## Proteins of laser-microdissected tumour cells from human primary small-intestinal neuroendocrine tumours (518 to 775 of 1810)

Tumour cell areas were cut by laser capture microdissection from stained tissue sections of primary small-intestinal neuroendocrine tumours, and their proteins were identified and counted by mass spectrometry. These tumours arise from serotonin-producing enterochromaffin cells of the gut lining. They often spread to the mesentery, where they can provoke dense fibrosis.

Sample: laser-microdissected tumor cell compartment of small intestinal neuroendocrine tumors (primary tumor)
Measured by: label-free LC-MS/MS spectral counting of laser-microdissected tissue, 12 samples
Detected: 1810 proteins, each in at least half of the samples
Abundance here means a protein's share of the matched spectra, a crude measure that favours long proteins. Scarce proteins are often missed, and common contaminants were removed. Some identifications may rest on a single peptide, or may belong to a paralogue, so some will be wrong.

| gene name | description | abundance (%) | seen in |
| --- | --- | --- | --- |
| STARD10 | START domain-containing protein 10 | 0.048 | 11/12 |
| CAPNS1 | Calpain small subunit 1 | 0.048 | 11/12 |
| EIF3L | Eukaryotic translation initiation factor 3 subunit L | 0.048 | 12/12 |
| CSTB | Cystatin-B | 0.048 | 12/12 |
| INA | Alpha-internexin | 0.048 | 10/12 |
| PSMA5 | Proteasome subunit alpha type-5 | 0.048 | 12/12 |
| LRRFIP1 | Leucine-rich repeat flightless-interacting protein 1 | 0.048 | 12/12 |
| ALDH7A1 | Alpha-aminoadipic semialdehyde dehydrogenase | 0.048 | 12/12 |
| RPA1 | Replication protein A 70 kDa DNA-binding subunit | 0.048 | 12/12 |
| ERH | Enhancer of rudimentary homolog | 0.047 | 12/12 |
| OXSR1 | Serine/threonine-protein kinase OSR1 | 0.047 | 12/12 |
| PRKCD | Protein kinase C delta type | 0.047 | 12/12 |
| PBXIP1 | Pre-B-cell leukemia transcription factor-interacting protein 1 | 0.047 | 12/12 |
| NUCB1 | Nucleobindin-1 | 0.047 | 12/12 |
| HIBADH | 3-hydroxyisobutyrate dehydrogenase, mitochondrial | 0.047 | 12/12 |
| PSMD3 | 26S proteasome non-ATPase regulatory subunit 3 | 0.047 | 12/12 |
| CAMK2D | Calcium/calmodulin-dependent protein kinase type II subunit delta | 0.047 | 12/12 |
| S100A6 | Protein S100-A6 | 0.047 | 12/12 |
| GSTK1 | Glutathione S-transferase kappa 1 | 0.046 | 12/12 |
| RPL5 | Large ribosomal subunit protein uL18 | 0.046 | 12/12 |
| ABAT | 4-aminobutyrate aminotransferase, mitochondrial | 0.046 | 11/12 |
| CDC42 | Cell division control protein 42 homolog | 0.046 | 12/12 |
| HDGFL2 | Hepatoma-derived growth factor-related protein 2 | 0.046 | 12/12 |
| TP53BP1 | TP53-binding protein 1 | 0.046 | 12/12 |
| VAMP2 | Vesicle-associated membrane protein 2 | 0.046 | 9/12 |
| SMARCA5 | SWI/SNF-related matrix-associated actin-dependent regulator of chromatin subfamily A member 5 | 0.046 | 12/12 |
| CYRIB | CYFIP-related Rac1 interactor B | 0.046 | 12/12 |
| ASAH1 | Acid ceramidase | 0.046 | 12/12 |
| RAB3D | Ras-related protein Rab-3D | 0.046 | 12/12 |
| PDIA6 | Protein disulfide-isomerase A6 | 0.046 | 12/12 |
| GTF2I | General transcription factor II-I | 0.045 | 11/12 |
| DYNC1I2 | Cytoplasmic dynein 1 intermediate chain 2 | 0.045 | 12/12 |
| HNRNPF | Heterogeneous nuclear ribonucleoprotein F | 0.045 | 12/12 |
| RAB6A | Ras-related protein Rab-6A | 0.045 | 11/12 |
| PRDX1 | Peroxiredoxin-1 | 0.045 | 12/12 |
| SUCLG2 | Succinate--CoA ligase [GDP-forming] subunit beta, mitochondrial | 0.045 | 12/12 |
| PDAP1 | 28 kDa heat- and acid-stable phosphoprotein | 0.045 | 11/12 |
| BCAP31 | B-cell receptor-associated protein 31 | 0.045 | 12/12 |
| DDRGK1 | DDRGK domain-containing protein 1 | 0.045 | 12/12 |
| RNPEP | Aminopeptidase B | 0.045 | 11/12 |
| ACTR2 | Actin-related protein 2 | 0.045 | 12/12 |
| RPL18 | Large ribosomal subunit protein eL18 | 0.045 | 12/12 |
| STMN1 | Stathmin | 0.045 | 11/12 |
| ACADM | Medium-chain specific acyl-CoA dehydrogenase, mitochondrial | 0.045 | 12/12 |
| REG4 | Regenerating islet-derived protein 4 | 0.044 | 8/12 |
| SARS1 | Serine--tRNA ligase, cytoplasmic | 0.044 | 12/12 |
| GLOD4 | Glyoxalase domain-containing protein 4 | 0.044 | 12/12 |
| BCAM | Basal cell adhesion molecule | 0.044 | 10/12 |
| CYB5A | Cytochrome b5 | 0.044 | 12/12 |
| RPS25 | Small ribosomal subunit protein eS25 | 0.044 | 12/12 |
| VAPB | Vesicle-associated membrane protein-associated protein B/C | 0.044 | 12/12 |
| UQCRB | Cytochrome b-c1 complex subunit 7 | 0.044 | 12/12 |
| LAP3 | Cytosol aminopeptidase | 0.044 | 11/12 |
| C1QBP | Complement component 1 Q subcomponent-binding protein, mitochondrial | 0.044 | 12/12 |
| RANBP2 | E3 SUMO-protein ligase RanBP2 | 0.044 | 11/12 |
| EIF4A1 | Eukaryotic initiation factor 4A-I | 0.044 | 10/12 |
| SART3 | Spliceosome associated factor 3, U4/U6 recycling protein | 0.044 | 12/12 |
| COL6A2 | Collagen alpha-2(VI) chain | 0.043 | 11/12 |
| DKC1 | H/ACA ribonucleoprotein complex subunit DKC1 | 0.043 | 12/12 |
| SF3B2 | Splicing factor 3B subunit 2 | 0.043 | 12/12 |
| IDH3A | Isocitrate dehydrogenase [NAD] subunit alpha, mitochondrial | 0.043 | 12/12 |
| STBD1 | Starch-binding domain-containing protein 1 | 0.043 | 12/12 |
| DDX3X | ATP-dependent RNA helicase DDX3X | 0.043 | 11/12 |
| SARNP | SAP domain-containing ribonucleoprotein | 0.043 | 12/12 |
| PSMC2 | 26S proteasome regulatory subunit 7 | 0.043 | 12/12 |
| UBAP2L | Ubiquitin-associated protein 2-like | 0.043 | 12/12 |
| DYNC1I1 | Cytoplasmic dynein 1 intermediate chain 1 | 0.043 | 12/12 |
| DUSP3 | Dual specificity protein phosphatase 3 | 0.043 | 12/12 |
| RPH3AL | Rab effector Noc2 | 0.043 | 12/12 |
| PDXK | Pyridoxal kinase | 0.043 | 12/12 |
| PSMB5 | Proteasome subunit beta type-5 | 0.042 | 12/12 |
| SEPTIN11 | Septin-11 | 0.042 | 11/12 |
| CENPV | Centromere protein V | 0.042 | 12/12 |
| PPP1R7 | Protein phosphatase 1 regulatory subunit 7 | 0.042 | 12/12 |
| OTUB1 | Ubiquitin thioesterase OTUB1 | 0.042 | 12/12 |
| ARFGAP2 | ADP-ribosylation factor GTPase-activating protein 2 | 0.042 | 12/12 |
| API5 | Apoptosis inhibitor 5 | 0.042 | 12/12 |
| DUT | Deoxyuridine 5'-triphosphate nucleotidohydrolase, mitochondrial | 0.042 | 11/12 |
| FLNA | Filamin-A | 0.042 | 12/12 |
| SUB1 | Activated RNA polymerase II transcriptional coactivator p15 | 0.042 | 12/12 |
| GBE1 | 1,4-alpha-glucan-branching enzyme | 0.041 | 11/12 |
| ACBD3 | Golgi resident protein GCP60 | 0.041 | 12/12 |
| FBL | rRNA 2'-O-methyltransferase fibrillarin | 0.041 | 12/12 |
| TUBB3 | Tubulin beta-3 chain | 0.041 | 11/12 |
| PRPF6 | Pre-mRNA-processing factor 6 | 0.041 | 12/12 |
| PDHB | Pyruvate dehydrogenase E1 component subunit beta, mitochondrial | 0.041 | 10/12 |
| FLII | Protein flightless-1 homolog | 0.041 | 12/12 |
| CNP | 2',3'-cyclic-nucleotide 3'-phosphodiesterase | 0.041 | 12/12 |
| SF3A1 | Splicing factor 3A subunit 1 | 0.041 | 12/12 |
| CHCHD3 | MICOS complex subunit MIC19 | 0.041 | 12/12 |
| MYO15B | Unconventional myosin-XVB | 0.04 | 9/12 |
| CDC5L | Cell division cycle 5-like protein | 0.04 | 12/12 |
| AFDN | Afadin | 0.04 | 12/12 |
| TXN | Thioredoxin | 0.04 | 12/12 |
| PAPSS2 | Bifunctional 3'-phosphoadenosine 5'-phosphosulfate synthase 2 | 0.04 | 9/12 |
| RPL3 | Large ribosomal subunit protein uL3 | 0.04 | 11/12 |
| XPO1 | Exportin-1 | 0.04 | 12/12 |
| APOD | Apolipoprotein D | 0.04 | 9/12 |
| EIF2S1 | Eukaryotic translation initiation factor 2 subunit 1 | 0.04 | 12/12 |
| ANK3 | Ankyrin-3 | 0.04 | 10/12 |
| PDXP | Chronophin | 0.04 | 12/12 |
| PSMB6 | Proteasome subunit beta type-6 | 0.04 | 11/12 |
| EIF5A | Eukaryotic translation initiation factor 5A-1 | 0.04 | 12/12 |
| SEC24C | Protein transport protein Sec24C | 0.04 | 12/12 |
| RABL6 | Rab-like protein 6 | 0.04 | 12/12 |
| PSPC1 | Paraspeckle component 1 | 0.04 | 10/12 |
| RAB1B | Ras-related protein Rab-1B | 0.04 | 12/12 |
| BPNT1 | 3'(2'),5'-bisphosphate nucleotidase 1 | 0.04 | 11/12 |
| PABPN1 | Polyadenylate-binding protein 2 | 0.04 | 12/12 |
| NFASC | Neurofascin | 0.04 | 10/12 |
| CDKN2AIP | CDKN2A-interacting protein | 0.039 | 12/12 |
| CMPK1 | UMP-CMP kinase | 0.039 | 11/12 |
| GOT1 | Aspartate aminotransferase, cytoplasmic | 0.039 | 12/12 |
| COL6A1 | Collagen alpha-1(VI) chain | 0.039 | 11/12 |
| UBE2N | Ubiquitin-conjugating enzyme E2 N | 0.039 | 12/12 |
| SLC25A12 | Electrogenic aspartate/glutamate antiporter SLC25A12, mitochondrial | 0.039 | 10/12 |
| RPS21 | Small ribosomal subunit protein eS21 | 0.039 | 12/12 |
| YWHAH | 14-3-3 protein eta | 0.039 | 12/12 |
| CTNNA2 | Catenin alpha-2 | 0.039 | 9/12 |
| ELAPOR1 | Endosome/lysosome-associated apoptosis and autophagy regulator 1 | 0.039 | 12/12 |
| LRBA | Lipopolysaccharide-responsive and beige-like anchor protein | 0.039 | 12/12 |
| SERBP1 | SERPINE1 mRNA-binding protein 1 | 0.039 | 12/12 |
| RAB3B | Ras-related protein Rab-3B | 0.038 | 12/12 |
| PSMA7/PSMA8 | Proteasome subunit alpha type-7 | 0.038 | 11/12 |
| ERICH5 | Glutamate-rich protein 5 | 0.038 | 10/12 |
| TIMP1 | Metalloproteinase inhibitor 1 | 0.038 | 10/12 |
| PNN | Pinin | 0.038 | 12/12 |
| OPTN | Optineurin | 0.038 | 11/12 |
| RPN2 | Dolichyl-diphosphooligosaccharide--protein glycosyltransferase subunit 2 | 0.038 | 10/12 |
| CLINT1 | Clathrin interactor 1 | 0.038 | 10/12 |
| KLC2 | Kinesin light chain 2 | 0.038 | 11/12 |
| NDUFV1 | NADH dehydrogenase [ubiquinone] flavoprotein 1, mitochondrial | 0.038 | 11/12 |
| DDOST | Dolichyl-diphosphooligosaccharide--protein glycosyltransferase 48 kDa subunit | 0.038 | 11/12 |
| COX4I1 | Cytochrome c oxidase subunit 4 isoform 1, mitochondrial | 0.038 | 11/12 |
| ACADS | Short-chain specific acyl-CoA dehydrogenase, mitochondrial | 0.038 | 11/12 |
| FUS | RNA-binding protein FUS | 0.037 | 11/12 |
| ERP44 | Endoplasmic reticulum resident protein 44 | 0.037 | 12/12 |
| PPP2CB/PPP2CA | Serine/threonine-protein phosphatase 2A catalytic subunit beta isoform | 0.037 | 12/12 |
| FUCA1 | Tissue alpha-L-fucosidase | 0.037 | 12/12 |
| RPS9 | Small ribosomal subunit protein uS4 | 0.037 | 12/12 |
| NAGA | Alpha-N-acetylgalactosaminidase | 0.037 | 12/12 |
| SCCPDH | Saccharopine dehydrogenase-like oxidoreductase | 0.037 | 12/12 |
| ATP6V1H | V-type proton ATPase subunit H | 0.037 | 12/12 |
| SRSF9 | Serine/arginine-rich splicing factor 9 | 0.037 | 12/12 |
| ERP29 | Endoplasmic reticulum resident protein 29 | 0.037 | 12/12 |
| SEC23A | Protein transport protein Sec23A | 0.037 | 11/12 |
| ME2 | NAD-dependent malic enzyme, mitochondrial | 0.037 | 12/12 |
| ATP5PB | ATP synthase peripheral stalk subunit b, mitochondrial | 0.037 | 11/12 |
| CST3 | Cystatin-C | 0.036 | 12/12 |
| SUOX | Sulfite oxidase, mitochondrial | 0.036 | 11/12 |
| GSTO1 | Glutathione S-transferase omega-1 | 0.036 | 12/12 |
| RPS23 | Small ribosomal subunit protein uS12 | 0.036 | 11/12 |
| FKBP5 | Peptidyl-prolyl cis-trans isomerase FKBP5 | 0.036 | 10/12 |
| HARS1 | Histidine--tRNA ligase, cytoplasmic | 0.036 | 12/12 |
| IMPA1 | Inositol monophosphatase 1 | 0.036 | 11/12 |
| MYL12B/MYL12A | Myosin regulatory light chain 12B | 0.036 | 12/12 |
| LARS1 | Leucine--tRNA ligase, cytoplasmic | 0.036 | 11/12 |
| PCBP2 | Poly(rC)-binding protein 2 | 0.036 | 12/12 |
| COX5B | Cytochrome c oxidase subunit 5B, mitochondrial | 0.036 | 12/12 |
| CPNE3 | Copine-3 | 0.036 | 11/12 |
| CRAT | Carnitine O-acetyltransferase | 0.035 | 11/12 |
| FKBP3 | Peptidyl-prolyl cis-trans isomerase FKBP3 | 0.035 | 12/12 |
| FDPS | Farnesyl pyrophosphate synthase | 0.035 | 12/12 |
| LAD1 | Ladinin-1 | 0.035 | 9/12 |
| CAPZB | F-actin-capping protein subunit beta | 0.035 | 11/12 |
| RPL27 | Large ribosomal subunit protein eL27 | 0.035 | 12/12 |
| HADH | Hydroxyacyl-coenzyme A dehydrogenase, mitochondrial | 0.035 | 12/12 |
| RPS20 | Small ribosomal subunit protein uS10 | 0.035 | 12/12 |
| ANXA11 | Annexin A11 | 0.035 | 12/12 |
| MIF | Macrophage migration inhibitory factor | 0.035 | 12/12 |
| SRP72 | Signal recognition particle subunit SRP72 | 0.035 | 12/12 |
| BUB3 | Mitotic checkpoint protein BUB3 | 0.035 | 12/12 |
| PAFAH1B2 | Platelet-activating factor acetylhydrolase IB subunit alpha2 | 0.035 | 12/12 |
| LUC7L2 | Putative RNA-binding protein Luc7-like 2 | 0.035 | 12/12 |
| SET | Protein SET | 0.035 | 8/12 |
| PPA1 | Inorganic pyrophosphatase | 0.035 | 11/12 |
| RPS13 | Small ribosomal subunit protein uS15 | 0.035 | 12/12 |
| QARS1 | Glutamine--tRNA ligase | 0.034 | 12/12 |
| ANK1 | Ankyrin-1 | 0.034 | 9/12 |
| IDH2 | Isocitrate dehydrogenase [NADP], mitochondrial | 0.034 | 9/12 |
| RARS1 | Arginine--tRNA ligase, cytoplasmic | 0.034 | 12/12 |
| RBM8A | RNA-binding protein 8A | 0.034 | 12/12 |
| RPL28 | Large ribosomal subunit protein eL28 | 0.034 | 12/12 |
| HACD3 | Very-long-chain (3R)-3-hydroxyacyl-CoA dehydratase 3 | 0.034 | 12/12 |
| HTRA1 | Serine protease HTRA1 | 0.034 | 8/12 |
| CORO7 | Coronin-7 | 0.034 | 12/12 |
| SDHB | Succinate dehydrogenase [ubiquinone] iron-sulfur subunit, mitochondrial | 0.034 | 11/12 |
| ZC3HAV1 | Zinc finger CCCH-type antiviral protein 1 | 0.034 | 12/12 |
| CNDP2 | Cytosolic non-specific dipeptidase | 0.034 | 11/12 |
| RPS14 | Small ribosomal subunit protein uS11 | 0.033 | 12/12 |
| SRSF6 | Serine/arginine-rich splicing factor 6 | 0.033 | 11/12 |
| PSMB4 | Proteasome subunit beta type-4 | 0.033 | 12/12 |
| DNM1L | Dynamin-1-like protein | 0.033 | 11/12 |
| RPS17 | Small ribosomal subunit protein eS17 | 0.033 | 12/12 |
| ATP2B1 | Plasma membrane calcium-transporting ATPase 1 | 0.033 | 12/12 |
| GNL1 | Guanine nucleotide-binding protein-like 1 | 0.033 | 11/12 |
| ALYREF | THO complex subunit 4 | 0.033 | 11/12 |
| SUCLG1 | Succinate--CoA ligase [ADP/GDP-forming] subunit alpha, mitochondrial | 0.033 | 11/12 |
| CTBP2 | C-terminal-binding protein 2 | 0.033 | 11/12 |
| RBM39 | RNA-binding protein 39 | 0.033 | 10/12 |
| KIF5B | Kinesin-1 heavy chain | 0.033 | 12/12 |
| HDGFL3 | Hepatoma-derived growth factor-related protein 3 | 0.033 | 12/12 |
| HNRNPUL1 | Heterogeneous nuclear ribonucleoprotein U-like protein 1 | 0.033 | 12/12 |
| SLC25A11 | Mitochondrial 2-oxoglutarate/malate carrier protein | 0.033 | 11/12 |
| PRPF19 | Pre-mRNA-processing factor 19 | 0.033 | 11/12 |
| CROCC | Rootletin | 0.032 | 12/12 |
| EIF3B | Eukaryotic translation initiation factor 3 subunit B | 0.032 | 12/12 |
| DPP3 | Dipeptidyl peptidase 3 | 0.032 | 10/12 |
| PHGDH | D-3-phosphoglycerate dehydrogenase | 0.032 | 10/12 |
| SMPD3 | Sphingomyelin phosphodiesterase 3 | 0.032 | 11/12 |
| ACP1 | Low molecular weight phosphotyrosine protein phosphatase | 0.032 | 11/12 |
| PRPF40A | Pre-mRNA-processing factor 40 homolog A | 0.032 | 11/12 |
| FLYWCH2 | FLYWCH family member 2 | 0.032 | 10/12 |
| AGR2/AGR3 | Anterior gradient protein 2 homolog | 0.032 | 11/12 |
| NARS1 | Asparagine--tRNA ligase, cytoplasmic | 0.032 | 11/12 |
| RANBP3 | Ran-binding protein 3 | 0.032 | 11/12 |
| ABHD10 | Palmitoyl-protein thioesterase ABHD10, mitochondrial | 0.032 | 10/12 |
| EFHD2 | EF-hand domain-containing protein D2 | 0.032 | 11/12 |
| TBCB | Tubulin-folding cofactor B | 0.032 | 12/12 |
| DDX6 | Probable ATP-dependent RNA helicase DDX6 | 0.032 | 11/12 |
| DYNC1LI2 | Cytoplasmic dynein 1 light intermediate chain 2 | 0.032 | 12/12 |
| MARS1 | Methionine--tRNA ligase, cytoplasmic | 0.032 | 10/12 |
| ATP5MG | ATP synthase F(0) complex subunit g, mitochondrial | 0.032 | 12/12 |
| SRI | Sorcin | 0.032 | 12/12 |
| SEC13 | Protein SEC13 homolog | 0.032 | 11/12 |
| ATP1B1 | Sodium/potassium-transporting ATPase subunit beta-1 | 0.032 | 12/12 |
| PSMA3 | Proteasome subunit alpha type-3 | 0.032 | 12/12 |
| EMD | Emerin | 0.032 | 10/12 |
| ATP5F1C | ATP synthase F(1) complex subunit gamma, mitochondrial | 0.032 | 11/12 |
| ACAA1 | 3-ketoacyl-CoA thiolase, peroxisomal | 0.031 | 12/12 |
| UGGT1 | UDP-glucose:glycoprotein glucosyltransferase 1 | 0.031 | 11/12 |
| COL4A1 | Collagen alpha-1(IV) chain | 0.031 | 8/12 |
| NACA | Nascent polypeptide-associated complex subunit alpha, muscle-specific form | 0.031 | 12/12 |
| APEH | Acylamino-acid-releasing enzyme | 0.031 | 10/12 |
| SNRPD1 | Small nuclear ribonucleoprotein Sm D1 | 0.031 | 12/12 |
| PLIN3 | Perilipin-3 | 0.031 | 10/12 |
| SNRPB2 | U2 small nuclear ribonucleoprotein B'' | 0.031 | 12/12 |
| TCEA1 | Transcription elongation factor A protein 1 | 0.031 | 10/12 |
| EIF3I | Eukaryotic translation initiation factor 3 subunit I | 0.031 | 12/12 |
| VAPA | Vesicle-associated membrane protein-associated protein A | 0.031 | 12/12 |
| PCNP | PEST proteolytic signal-containing nuclear protein | 0.031 | 12/12 |
| RPL14 | Large ribosomal subunit protein eL14 | 0.031 | 11/12 |
| CYB5B | Cytochrome b5 type B | 0.031 | 12/12 |
| H2AZ1/H2AZ2 | Histone H2A.Z | 0.031 | 11/12 |
| PCK2 | Phosphoenolpyruvate carboxykinase [GTP], mitochondrial | 0.03 | 10/12 |
| RPL10A | Large ribosomal subunit protein uL1 | 0.03 | 12/12 |
| EIF3H | Eukaryotic translation initiation factor 3 subunit H | 0.03 | 12/12 |
| MDK | Midkine | 0.03 | 10/12 |
| NCKAP1 | Nck-associated protein 1 | 0.03 | 12/12 |
| PDS5B | Sister chromatid cohesion protein PDS5 homolog B | 0.03 | 11/12 |
| UCHL3 | Ubiquitin carboxyl-terminal hydrolase isozyme L3 | 0.03 | 10/12 |
| LXN | Latexin | 0.03 | 11/12 |
| CBX1 | Chromobox protein homolog 1 | 0.03 | 12/12 |
| GDAP1 | Ganglioside-induced differentiation-associated protein 1 | 0.03 | 12/12 |
| G3BP2 | Ras GTPase-activating protein-binding protein 2 | 0.03 | 12/12 |
| SNRPB/SNRPN | Small nuclear ribonucleoprotein-associated proteins B and B' | 0.03 | 12/12 |
| HLA-C/HLA-B | HLA class I histocompatibility antigen, C alpha chain | 0.03 | 10/12 |
| RPL31 | Large ribosomal subunit protein eL31 | 0.03 | 12/12 |